# Fbxw15 – F-box/WD repeat-containing protein 15 in Mus musculus [L7N1X6]

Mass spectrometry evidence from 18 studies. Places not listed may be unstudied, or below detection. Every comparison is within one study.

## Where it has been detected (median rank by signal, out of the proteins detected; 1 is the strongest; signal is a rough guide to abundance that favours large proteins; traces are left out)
germinal vesicle oocytes	#130 of 3800 (2 studies, 120 to 140)
metaphase II oocytes	#150 of 1600 (1 study)
MII oocytes	#230 of 3800 (4 studies, 150 to 300)
late 2-cell embryo	#270 of 5200 (2 studies, 180 to 350)
late 1-cell embryo	#280 of 5200 (2 studies, 190 to 370)
2-cell embryo	#190 of 1800 (2 studies, 170 to 210)
1-cell embryo	#230 of 2000 (2 studies, 170 to 290)
4-cell embryo	#230 of 1700 (4 studies, 170 to 350)
8-cell embryo	#270 of 1900 (4 studies, 180 to 400)
oocytes and preimplantation embryos	#320 of 2600 (1 study)
full-grown oocytes	#360 of 3200 (2 studies, 240 to 480)
oocytes	#300 of 2000 (6 studies, 110 to 660)
morula	#520 of 2400 (4 studies, 300 to 920)
mini-oocytes	#1300 of 6000 (1 study)
blastocyst	#1200 of 3100 (4 studies, 730 to 2300)
ovary	#2600 of 7900 (1 study)

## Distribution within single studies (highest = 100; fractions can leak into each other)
germinal vesicle oocytes 100, metaphase II oocytes 92, 1-cell embryo 80, 2-cell embryo 76, down to blastocyst 12
MII oocytes 100, late 2-cell embryo 85, 4-cell embryo 83, late 1-cell embryo 76, down to blastocyst 18

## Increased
postnatal day 5 vs day 2 — oocytes isolated from mouse ovaries — 35x (n=6)
postnatal day 10 vs day 5 — oocytes isolated from mouse ovaries — 1.9x (n=6)
postnatal day 15 vs day 10 — oocytes isolated from mouse ovaries — 1.5x (n=6)

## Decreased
blastocyst vs full-grown oocyte — blastocysts from C57BL/6J female x PWK/PhJ male mice, cultured in vitro from 8-cell embryos vs full-grown oocytes of C57BL/6J female mice — 35x (n=2)
4F mini-oocytes (day 21) vs in vivo fully grown oocytes — oocyte-like cells (mini-oocytes) induced in culture from mouse embryonic stem cells vs fully grown oocytes collected from ovaries of mice — 8.5x (n=3)
8F mini-oocytes (day 21) vs in vivo fully grown oocytes — oocyte-like cells (mini-oocytes) induced in culture from mouse embryonic stem cells vs fully grown oocytes collected from ovaries of mice — 8.5x (n=3)
morula vs 8-cell embryo — mouse oocytes and pre-implantation embryos, zona pellucida removed — 2.1x (n=2)